== Proteome of a Pseudomonas putida KT2440 isoprenol-producing control strain (rows 1–424 of 1698) ==

Pseudomonas putida KT2440 is a soil bacterium widely used as a host for metabolic engineering. This strain was engineered to make isoprenol, a five-carbon alcohol that is a precursor to an aviation fuel blendstock, and serves as the control in a CRISPR interference (CRISPRi) screen that represses chosen host genes. Whole-cell protein from cultures was digested and measured by label-free data-independent acquisition mass spectrometry.

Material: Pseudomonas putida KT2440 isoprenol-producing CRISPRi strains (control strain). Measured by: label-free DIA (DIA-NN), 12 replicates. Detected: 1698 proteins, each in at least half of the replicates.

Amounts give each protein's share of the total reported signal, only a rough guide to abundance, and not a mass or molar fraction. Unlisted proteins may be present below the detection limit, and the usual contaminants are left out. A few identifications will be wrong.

rank,gene name,description,share (%)
1,tufB,Elongation factor Tu-B,3.9
2,groEL,Chaperonin GroEL,2.6
3,dnaK,Chaperone protein DnaK,2.1
4,fusA,Elongation factor G 1,2
5,rpsA,30S ribosomal protein S1,1.3
6,sucC,Succinate--CoA ligase [ADP-forming] subunit beta,1.2
7,atpD,ATP synthase subunit beta,1.1
8,rplA,Large ribosomal subunit protein uL1,1
9,tsf,Elongation factor Ts,1
10,atpA,ATP synthase subunit alpha,0.95
11,rpoC,DNA-directed RNA polymerase subunit beta',0.92
12,rpoB,DNA-directed RNA polymerase subunit beta,0.91
13,rplE,Large ribosomal subunit protein uL5,0.79
14,oprF,Outer membrane protein OprF,0.74
15,fliC,Flagellin,0.74
16,aceE,Pyruvate dehydrogenase E1 component,0.72
17,pnp,Polyribonucleotide nucleotidyltransferase,0.68
18,sucD,Succinyl-CoA ligase,0.66
19,rplB,Large ribosomal subunit protein uL2,0.65
20,rpsD,Small ribosomal subunit protein uS4,0.65
21,ilvC,Ketol-acid reductoisomerase (NADP(+)),0.64
22,rpsG,Small ribosomal subunit protein uS7,0.64
23,acnB,Aconitate hydratase B,0.63
24,rplL,Large ribosomal subunit protein bL12,0.62
25,glnA,Glutamine synthetase,0.6
26,rplF,Large ribosomal subunit protein uL6,0.59
27,rplC,Large ribosomal subunit protein uL3,0.59
28,oprD,Porin D,0.58
29,rpsB,Small ribosomal subunit protein uS2,0.58
30,rpsC,Small ribosomal subunit protein uS3,0.57
31,PP_4012,"Isocitrate dehydrogenase, NADP-dependent, monomeric-type",0.57
32,kgdB,Dihydrolipoyllysine-residue succinyltransferase component of 2-oxoglutarate dehydrogenase complex,0.55
33,rplI,Large ribosomal subunit protein bL9,0.55
34,rplS,Large ribosomal subunit protein bL19,0.54
35,lpdG,Dihydrolipoyl dehydrogenase,0.51
36,htpG,Chaperone protein HtpG,0.51
37,rpsH,Small ribosomal subunit protein uS8,0.51
38,tig,Trigger factor,0.5
39,rplU,Large ribosomal subunit protein bL21,0.5
40,rplD,Large ribosomal subunit protein uL4,0.49
41,rpoA,DNA-directed RNA polymerase subunit alpha,0.49
42,PP_1084,"Antioxidant, AhpC/Tsa family",0.48
43,rplJ,Large ribosomal subunit protein uL10,0.47
44,hupB,DNA-binding protein HU-beta,0.46
45,rpsE,Small ribosomal subunit protein uS5,0.46
46,oprB-1,Porin B,0.45
47,rplO,Large ribosomal subunit protein uL15,0.45
48,rpsJ,Small ribosomal subunit protein uS10,0.44
49,PP_5234,Nitrogen regulatory protein P-II,0.44
50,kgdA,"2-oxoglutarate dehydrogenase, E1 component",0.43
51,PP_0397,Protein kinase,0.42
52,acpP,Acyl carrier protein,0.4
53,rpsI,Small ribosomal subunit protein uS9,0.4
54,rplK,Large ribosomal subunit protein uL11,0.39
55,cspA-2,Cold shock protein CspA,0.38
56,pedE,Quinoprotein alcohol dehydrogenase PedE,0.38
57,eda,2-dehydro-3-deoxyphosphogluconate aldolase/4-hydroxy-2-oxoglutarate aldolase,0.37
58,PP_5044,GTP-binding protein TypA/BipA,0.37
59,PP_2680,Aldehyde dehydrogenase family protein,0.36
60,clpB,Chaperone protein ClpB,0.36
61,aceF,Acetyltransferase component of pyruvate dehydrogenase complex,0.36
62,rpsK,Small ribosomal subunit protein uS11,0.35
63,PP_1015,"Sugar ABC transporter, periplasmic sugar-binding protein",0.34
64,rplY,Large ribosomal subunit protein bL25,0.33
65,rplN,Large ribosomal subunit protein uL14,0.33
66,gltA,Citrate synthase,0.32
67,oprH,Outer membrane protein H1,0.32
68,rplV,Large ribosomal subunit protein uL22,0.32
69,rplP,Large ribosomal subunit protein uL16,0.32
70,pal,Peptidoglycan-associated lipoprotein,0.31
71,groES,Co-chaperonin GroES,0.31
72,rpsM,Small ribosomal subunit protein uS13,0.31
73,rpsF,Small ribosomal subunit protein bS6,0.31
74,argG,Argininosuccinate synthase,0.31
75,rplX,Large ribosomal subunit protein uL24,0.31
76,rplR,Large ribosomal subunit protein uL18,0.31
77,carB,Carbamoyl phosphate synthase large chain,0.31
78,gap-2,Glyceraldehyde-3-phosphate dehydrogenase,0.3
79,maeB,Malic enzyme,0.3
80,edd,6-phosphogluconate dehydratase,0.3
81,purL,Phosphoribosylformylglycinamidine synthase,0.28
82,gltB,"Glutamate synthase, large subunit",0.28
83,PP_3443,"Glyceraldehyde-3-phosphate dehydrogenase, putative",0.28
84,aapJ,"General amino acid ABC transporter, periplasmic binding protein",0.28
85,PP_1366,"Transcriptional regulator MvaT, P16 subunit",0.27
86,rpsP,Small ribosomal subunit protein bS16,0.27
87,pykA,Pyruvate kinase,0.27
88,PP_4473,Aspartate kinase,0.27
89,infB,Translation initiation factor IF-2,0.27
90,zwf-1,Glucose-6-phosphate 1-dehydrogenase,0.26
91,acsA1,Acetyl-coenzyme A synthetase 1,0.26
92,cysI,"Sulphite reductase hemoprotein, beta subunit",0.25
93,efp,Elongation factor P,0.25
94,PP_1099,Cold-shock domain family protein,0.25
95,sdhA,Succinate dehydrogenase flavoprotein subunit,0.25
96,leuA,2-isopropylmalate synthase,0.25
97,nusA,Transcription termination/antitermination protein NusA,0.25
98,aceA,Isocitrate lyase,0.24
99,oadA,"Oxaloacetate decarboxylase, alpha subunit",0.23
100,alaS,Alanine--tRNA ligase,0.23
101,ppsA,Phosphoenolpyruvate synthase,0.23
102,hslU,ATP-dependent protease ATPase subunit HslU,0.22
103,purA,Adenylosuccinate synthetase,0.22
104,oprQ,Outer membrane protein OprE3,0.22
105,ndk,Nucleoside diphosphate kinase,0.22
106,PP_0897,"Fumarate hydratase, class I",0.21
107,rne,Ribonuclease E,0.21
108,grpE,Protein GrpE,0.21
109,cysNC,Sulfate adenylyltransferase subunit 1,0.21
110,rpsR,Small ribosomal subunit protein bS18,0.21
111,secA,Protein translocase subunit SecA,0.21
112,rpsL,Small ribosomal subunit protein uS12,0.21
113,rho,Transcription termination factor Rho,0.21
114,prs,Ribose-phosphate pyrophosphokinase,0.2
115,rpsN,Small ribosomal subunit protein uS14,0.2
116,PP_1071,"Amino acid ABC transporter, periplasmic amino acid-binding protein",0.2
117,ileS,Isoleucine--tRNA ligase,0.2
118,fabG,3-oxoacyl-(Acyl-carrier-protein) reductase,0.2
119,tktA,Transketolase,0.2
120,gap-1,Glyceraldehyde-3-phosphate dehydrogenase,0.19
121,ppa,Inorganic pyrophosphatase,0.19
122,atpF,ATP synthase subunit b,0.19
123,glyA2,Serine hydroxymethyltransferase 2,0.19
124,serA,D-3-phosphoglycerate dehydrogenase,0.19
125,pgl,6-phosphogluconolactonase,0.19
126,rpsQ,Small ribosomal subunit protein uS17,0.19
127,ppiB,Peptidyl-prolyl cis-trans isomerase,0.19
128,aspS,Aspartate--tRNA(Asp/Asn) ligase,0.19
129,rpsU,Small ribosomal subunit protein bS21,0.18
130,valS,Valine--tRNA ligase,0.18
131,sodB,Superoxide dismutase [Fe],0.18
132,rpsT,Small ribosomal subunit protein bS20,0.18
133,leuS,Leucine--tRNA ligase,0.18
134,PP_1018,"Sugar ABC transporter, ATP-binding subunit",0.17
135,accC-2,"Acetyl-CoA carboxylase, biotin carboxylase",0.17
136,leuB,3-isopropylmalate dehydrogenase,0.17
137,rpsS,Small ribosomal subunit protein uS19,0.17
138,mmsA-2,Methylmalonate semialdehyde dehydrogenase,0.17
139,kguD,2-ketogluconate 6-phosphate reductase,0.17
140,rpmB,Large ribosomal subunit protein bL28,0.17
141,PP_4202,"Electron transfer flavoprotein, beta subunit",0.16
142,rplW,Large ribosomal subunit protein uL23,0.16
143,rpmA,Large ribosomal subunit protein bL27,0.16
144,rplT,Large ribosomal subunit protein bL20,0.16
145,ilvE,Branched-chain-amino-acid aminotransferase,0.16
146,deaD,ATP-dependent RNA helicase DeaD,0.16
147,clpX,ATP-dependent Clp protease ATP-binding subunit ClpX,0.16
148,nuoG,NADH-quinone oxidoreductase subunit G,0.16
149,lysS,Lysine--tRNA ligase,0.15
150,rplM,Large ribosomal subunit protein uL13,0.15
151,tyrB-1,Aromatic-amino-acid aminotransferase,0.15
152,dapB,4-hydroxy-tetrahydrodipicolinate reductase,0.15
153,proS,Proline--tRNA ligase,0.15
154,recA,Protein RecA,0.14
155,oprE,Porin E,0.14
156,ilvB,Acetolactate synthase,0.14
157,rpmC,Large ribosomal subunit protein uL29,0.14
158,mqo1,Probable malate:quinone oxidoreductase 1,0.14
159,PP_0674,"ABC transporter, ATP-binding protein",0.14
160,potF-2,"Putrescine ABC transporter, periplasmic putrescine-binding protein",0.14
161,pyrG,CTP synthase,0.14
162,fda,"Fructose-1,6-bisphosphate aldolase",0.14
163,cynT,Carbonic anhydrase,0.14
164,leuC,3-isopropylmalate dehydratase large subunit,0.14
165,frr,Ribosome-recycling factor,0.14
166,PP_2928,Saccharopine dehydrogenase,0.13
167,rplQ,Large ribosomal subunit protein bL17,0.13
168,rpoD,RNA polymerase sigma factor RpoD,0.13
169,PP_4201,"Electron transfer flavoprotein, alpha subunit",0.13
170,gmd,"GDP-mannose 4,6-dehydratase",0.13
171,mreB,Rod shape-determining protein MreB,0.13
172,ilvD,Dihydroxy-acid dehydratase,0.13
173,PP_4867,"Branched-chain amino acid ABC transporter, periplasmic amino acid-binding protein",0.13
174,vacB,Ribonuclease R,0.13
175,purH,Bifunctional purine biosynthesis protein PurH,0.13
176,prc,Tail-specific protease prc,0.12
177,PP_3089,"Type VI secretion system effector, Hcp1 family",0.12
178,thrS,Threonine--tRNA ligase,0.12
179,eno,Enolase,0.12
180,ibpA,Heat-shock protein IbpA,0.12
181,bamB,Outer membrane protein assembly factor BamB,0.12
182,murA,UDP-N-acetylglucosamine 1-carboxyvinyltransferase,0.12
183,trx-2,Thioredoxin,0.12
184,glyS,Glycine--tRNA ligase beta subunit,0.12
185,accC-1,"Acetyl-CoA carboxylase, biotin carboxylase",0.12
186,infC,Translation initiation factor IF-3,0.12
187,tolB,Tol-Pal system protein TolB,0.12
188,dacA,D-alanyl-D-alanine carboxypeptidase,0.12
189,arcA,Arginine deiminase,0.12
190,purB,Adenylosuccinate lyase,0.12
191,rmlD,dTDP-4-dehydrorhamnose reductase,0.12
192,guaB,Inosine-5'-monophosphate dehydrogenase,0.12
193,hupN,"DNA-binding protein HU, form N",0.12
194,guaA,GMP synthase [glutamine-hydrolyzing],0.12
195,pgk,Phosphoglycerate kinase,0.11
196,nuoC,NADH-quinone oxidoreductase subunit C/D,0.11
197,adk,Adenylate kinase,0.11
198,bfr,Ferroxidase,0.11
199,pyrC,Dihydroorotase,0.11
200,ntrC,Two-component response regulator NtrC,0.11
201,kguK,2-ketogluconate kinase,0.11
202,arcB,"Ornithine carbamoyltransferase, catabolic",0.11
203,sthA,Soluble pyridine nucleotide transhydrogenase,0.11
204,fklB-2,Peptidyl-prolyl cis-trans isomerase,0.1
205,fur,Transcriptional regulator Fur,0.1
206,argS,Arginine--tRNA ligase,0.1
207,pqqC,Pyrroloquinoline-quinone synthase,0.1
208,ribH,"6,7-dimethyl-8-ribityllumazine synthase",0.1
209,asd,Aspartate-semialdehyde dehydrogenase,0.1
210,PP_2080,NAD-specific glutamate dehydrogenase,0.1
211,pepA,Probable cytosol aminopeptidase,0.1
212,ompH,Outer membrane protein OmpH,0.1
213,leuD,3-isopropylmalate dehydratase small subunit,0.1
214,PP_3379,"Epimerase KguE, putative",0.099
215,davD,Glutarate-semialdehyde dehydrogenase,0.099
216,pheT,Phenylalanine--tRNA ligase beta subunit,0.098
217,hflC,Protein HflC,0.098
218,dksA,RNA polymerase-binding transcription factor DksA,0.098
219,dnaJ,Chaperone protein DnaJ,0.098
220,lptE,LPS-assembly lipoprotein LptE,0.096
221,nrdA,Ribonucleoside-diphosphate reductase,0.096
222,thrC,Threonine synthase,0.096
223,PP_2304,Peptidylprolyl isomerase,0.096
224,fabB,3-oxoacyl-(Acyl-carrier-protein) synthase I,0.095
225,rhlE,ATP-dependent RNA helicase RhlE,0.095
226,atpG,ATP synthase gamma chain,0.095
227,purF,Amidophosphoribosyltransferase,0.095
228,tufA,Elongation factor Tu-A,0.094
229,algY,"Alginate biosynthesis negative regulator, serine protease AlgY",0.094
230,ttgB,Probable efflux pump membrane transporter TtgB,0.093
231,PP_1635,DNA-binding response regulator,0.092
232,chrR,Quinone reductase,0.092
233,PP_5303,Endoribonuclease,0.09
234,rpmF,Large ribosomal subunit protein bL32,0.09
235,clpA,"ATP-dependent Clp protease, ATP-binding subunit ClpA",0.088
236,trpB,Tryptophan synthase beta chain,0.088
237,surA,Chaperone SurA,0.088
238,PP_0282,"Amino acid ABC transporter, periplasmic amino acid-binding protein",0.087
239,trpA,Tryptophan synthase alpha chain,0.086
240,nadE,NH(3)-dependent NAD(+) synthetase,0.086
241,PP_0680,"ATP-dependent protease, putative",0.085
242,prlC,Oligopeptidase A,0.085
243,secB,Protein-export protein SecB,0.084
244,hflK,HflK protein,0.084
245,PP_4486,"Basic amino acid ABC transporter, periplasmic basic amino acid-binding protein",0.083
246,nusG,Transcription termination/antitermination protein NusG,0.083
247,suhB,Extragenic suppressor protein SuhB,0.083
248,lon-2,Lon protease,0.083
249,PP_1238,"Lipoprotein, putative",0.083
250,gpmI,"2,3-bisphosphoglycerate-independent phosphoglycerate mutase",0.083
251,secD,Protein translocase subunit SecD,0.082
252,lpxC,UDP-3-O-acyl-N-acetylglucosamine deacetylase,0.082
253,PP_1770,3-phosphoshikimate 1-carboxyvinyltransferase,0.081
254,PP_0985,Cold-shock domain family protein,0.081
255,glgP,"Alpha-1,4 glucan phosphorylase",0.08
256,fbp,"Fructose-1,6-bisphosphatase class 1",0.079
257,argH,Argininosuccinate lyase,0.079
258,accB,"Acetyl-CoA carboxylase, biotin carboxyl carrier protein",0.079
259,PP_4684,Aminoglycoside phosphotransferase domain-containing protein,0.077
260,PP_1131,"Outer membrane lipoprotein, putative",0.077
261,tyrB-2,Aromatic-amino-acid aminotransferase,0.077
262,atpC,ATP synthase epsilon chain,0.077
263,thiC,Phosphomethylpyrimidine synthase,0.076
264,gyrA,DNA gyrase subunit A,0.076
265,PP_1325,"Lipoprotein, putative",0.075
266,PP_1210,"DNA-binding stress protein, putative",0.074
267,fabV,Enoyl-[acyl-carrier-protein] reductase [NADH],0.074
268,fabA,3-hydroxydecanoyl-[acyl-carrier-protein] dehydratase,0.074
269,purD,Phosphoribosylamine--glycine ligase,0.074
270,carA,Carbamoyl phosphate synthase small chain,0.074
271,dapA,4-hydroxy-tetrahydrodipicolinate synthase,0.074
272,slyD,Peptidyl-prolyl cis-trans isomerase,0.073
273,rpmG,Large ribosomal subunit protein bL33,0.073
274,PP_0913,Imelysin-like domain-containing protein,0.072
275,PP_2688,Circularly permuted ATP-grasp type 2 domain-containing protein,0.072
276,fklB-1,Peptidyl-prolyl cis-trans isomerase,0.072
277,glnS,Glutamine--tRNA ligase,0.072
278,ppiC-2,Peptidyl-prolyl cis-trans isomerase C,0.071
279,argD,Acetylornithine aminotransferase,0.071
280,PP_4203,"Electron transfer flavoprotein-ubiquinone oxidoreductase, putative",0.071
281,rpsO,Small ribosomal subunit protein uS15,0.07
282,tldD,TldD protein,0.069
283,serB,Phosphoserine phosphatase,0.069
284,PP_0753,"Lipoprotein, putative",0.069
285,tpx,Probable thiol peroxidase,0.069
286,dnaN,Beta sliding clamp,0.067
287,dapD,"2,3,4,5-tetrahydropyridine-2,6-dicarboxylate N-succinyltransferase",0.067
288,tyrS,Tyrosine--tRNA ligase,0.067
289,cysK,Cysteine synthase,0.067
290,accA,Acetyl-coenzyme A carboxylase carboxyl transferase subunit alpha,0.067
291,ftsZ,Cell division protein FtsZ,0.066
292,sdhB,"Succinate dehydrogenase, iron-sulfur protein",0.066
293,mcpS,Methyl-accepting chemotaxis protein McpS,0.066
294,gyrB,DNA gyrase subunit B,0.066
295,purM,Phosphoribosylformylglycinamidine cyclo-ligase,0.066
296,cheW,Purine-binding chemotaxis protein CheW,0.066
297,serS,Serine--tRNA ligase,0.066
298,minD,Site-determining protein,0.066
299,PP_0763,Medium-chain-fatty-acid CoA ligase,0.066
300,potF-1,"Putrescine ABC transporter, periplasmic putrescine-binding protein",0.066
301,accD,Acetyl-coenzyme A carboxylase carboxyl transferase subunit beta,0.066
302,cysD,Sulfate adenylyltransferase subunit 2,0.065
303,icd,Isocitrate dehydrogenase,0.065
304,davT,5-aminovalerate aminotransferase DavT,0.065
305,purC,Phosphoribosylaminoimidazole-succinocarboxamide synthase,0.065
306,PP_5118,"Thiosulfate sulfurtransferase, putative",0.065
307,PP_3693,"Transcriptional regulator MvaT, P16 subunit, putative",0.064
308,relA,GTP pyrophosphokinase,0.064
309,serC,Phosphoserine aminotransferase,0.064
310,bamA,Outer membrane protein assembly factor BamA,0.064
311,ftsA,Cell division protein ftsA,0.063
312,mmsB,3-hydroxyisobutyrate dehydrogenase,0.063
313,metG,Methionine--tRNA ligase,0.063
314,hisD,Histidinol dehydrogenase,0.063
315,phoP,Transcriptional regulatory protein PhoP,0.062
316,yidC,Membrane protein insertase YidC,0.062
317,PP_4870,Azurin,0.062
318,gnuK,Gluconokinase,0.062
319,PP_4975,Long-chain acyl-CoA thioester hydrolase family protein,0.062
320,iscS,Cysteine desulfurase IscS,0.062
321,PP_0817,"Aminotransferase, class I",0.062
322,braC,"Branched-chain amino acid ABC transporter, periplasmic amino acid-binding protein",0.06
323,argC1,N-acetyl-gamma-glutamyl-phosphate reductase 1,0.06
324,fadB,Fatty acid oxidation complex subunit alpha,0.06
325,tolC,Agglutination protein,0.059
326,rapA,RNA polymerase-associated protein RapA,0.059
327,PP_5058,Carboxyl-terminal protease,0.058
328,ilvN,"Acetolactate synthase, small subunit",0.058
329,fpr,Ferredoxin--NADP reductase,0.058
330,PP_1478,"Xenobiotic reductase, putative",0.058
331,rpmD,Large ribosomal subunit protein uL30,0.057
332,hisZ,ATP phosphoribosyltransferase regulatory subunit,0.057
333,PP_1157,"Acetolactate synthase, catabolic, putative",0.057
334,pyrB,Aspartate carbamoyltransferase catalytic subunit,0.057
335,lepA,Elongation factor 4,0.057
336,PP_1081,Glutaredoxin,0.057
337,bamD,Outer membrane protein assembly factor BamD,0.057
338,PP_4841,"Branched-chain amino acid ABC transporter, periplasmic amino acid-binding protein, putative",0.057
339,secY,Protein translocase subunit SecY,0.056
340,hemY,HemY protein,0.056
341,hemB-1,Delta-aminolevulinic acid dehydratase,0.055
342,der,GTPase Der,0.055
343,gntP,Gluconate transporter,0.055
344,atpH,ATP synthase subunit delta,0.055
345,PP_1502,OmpA family protein,0.055
346,ispG,4-hydroxy-3-methylbut-2-en-1-yl diphosphate synthase (flavodoxin),0.055
347,ansB,Glutaminase-asparaginase,0.054
348,hisG,ATP phosphoribosyltransferase,0.054
349,PP_4178,Dienelactone hydrolase family protein,0.054
350,rpmI,Large ribosomal subunit protein bL35,0.054
351,lon-1,Lon protease,0.054
352,metK,S-adenosylmethionine synthase,0.054
353,PP_3839,"Alcohol dehydrogenase, zinc-containing",0.053
354,folD2,Bifunctional protein FolD 2,0.053
355,hemL,"Glutamate-1-semialdehyde 2,1-aminomutase",0.053
356,PP_0773,OmpA family protein,0.053
357,trxB,Thioredoxin reductase,0.053
358,PP_2131,"ABC transporter, ATP-binding protein",0.053
359,PP_2233,"Hydrolase, isochorismatase family",0.052
360,glyQ,Glycine--tRNA ligase alpha subunit,0.052
361,ptsP,Phosphoenolpyruvate-protein phosphotransferase PtsP,0.052
362,PP_0750,Aminopeptidase,0.052
363,hpf,Ribosome hibernation promoting factor,0.052
364,gatB,Aspartyl/glutamyl-tRNA(Asn/Gln) amidotransferase subunit B,0.052
365,PP_2687,DUF403 domain-containing protein,0.052
366,hslO,33 kDa chaperonin,0.051
367,ttg2D,Toluene-tolerance protein,0.051
368,pmbA,PmbA protein,0.051
369,amn,AMP nucleosidase,0.051
370,cysS,Cysteine--tRNA ligase,0.051
371,trpC,Indole-3-glycerol phosphate synthase,0.051
372,gatA,Glutamyl-tRNA(Gln) amidotransferase subunit A,0.05
373,coaD,Phosphopantetheine adenylyltransferase,0.05
374,cyoB,"Cytochrome o ubiquinol oxidase, subunit I",0.05
375,PP_0482,Ferroxidase,0.05
376,ycgR,Flagellar brake protein YcgR,0.05
377,PP_4532,"ATP-dependent RNA helicase, DEAD box family",0.05
378,yajC,"Preprotein translocase, YajC subunit",0.049
379,PP_1261,D-isomer specific 2-hydroxyacid dehydrogenase family protein,0.049
380,purT,Formate-dependent phosphoribosylglycinamide formyltransferase,0.049
381,dnaA,Chromosomal replication initiator protein DnaA,0.049
382,fruB,"Phosphotransferase system, fructose-specific EI/HPr/EIIA components",0.049
383,PP_1756,DUF2059 domain-containing protein,0.048
384,mqo2,Probable malate:quinone oxidoreductase 2,0.048
385,hscA,Chaperone protein HscA homolog,0.048
386,ahpC,"Alkyl hydroperoxide reductase, C subunit",0.048
387,rsfS,Ribosomal silencing factor RsfS,0.048
388,katG,Catalase-peroxidase,0.048
389,lsfA,Antioxidant protein LsfA,0.048
390,hfq,RNA-binding protein Hfq,0.047
391,hisS,Histidine--tRNA ligase,0.047
392,cyoA,"Cytochrome o ubiquinol oxidase, subunit II",0.047
393,rdgC,Recombination-associated protein RdgC,0.047
394,cmk,Cytidylate kinase,0.046
395,galU,UTP--glucose-1-phosphate uridylyltransferase,0.046
396,obg,GTPase Obg,0.046
397,infA,Translation initiation factor IF-1,0.046
398,glcB,Malate synthase G,0.046
399,clpP,ATP-dependent Clp protease proteolytic subunit,0.046
400,trpE,"Anthranilate synthase, component I",0.046
401,sdhD,"Succinate dehydrogenase, hydrophobic membrane anchor protein",0.046
402,PP_4944,"Carbamoyltransferase, NodU family",0.045
403,PP_0837,Regulator of flagellation,0.045
404,PP_0541,"Acetyltransferase, GNAT family",0.045
405,fliD,Flagellar hook-associated protein 2,0.044
406,proC-2,Pyrroline-5-carboxylate reductase,0.044
407,polA,DNA polymerase I,0.044
408,ohr,Organic hydroperoxide resistance protein,0.044
409,PP_3662,Decarboxylase family protein,0.043
410,gltD,"Glutamate synthase, small subunit",0.043
411,glmM,Phosphoglucosamine mutase,0.043
412,ppk,Polyphosphate kinase,0.043
413,PP_1993,Motility protein fimV,0.043
414,gcvT-1,Aminomethyltransferase,0.043
415,nuoI,NADH-quinone oxidoreductase subunit I,0.043
416,nuoF,"NADH dehydrogenase I, F subunit",0.042
417,pepN,Aminopeptidase N,0.042
418,ttgC,Probable efflux pump outer membrane protein TtgC,0.042
419,hom,Homoserine dehydrogenase,0.042
420,tal,Transaldolase,0.042
421,PP_3578,"Phosphoglucomutase, alpha-D-glucose phosphate-specific",0.042
422,PP_2662,Porin domain-containing protein,0.041
423,PP_3383,"Gluconate dehydrogenase, putative",0.041
424,gltX,Glutamate--tRNA ligase,0.041

Translation elongation factors, the chaperones GroEL and DnaK, ribosomal proteins and RNA polymerase subunits lead the list, as expected for growing bacteria. TCA-cycle enzymes such as succinyl-CoA ligase, 2-oxoglutarate dehydrogenase and aconitase, and the major outer-membrane porins OprF, OprD and OprB, also rank high. Flagellin is abundant, consistent with the motility of this species.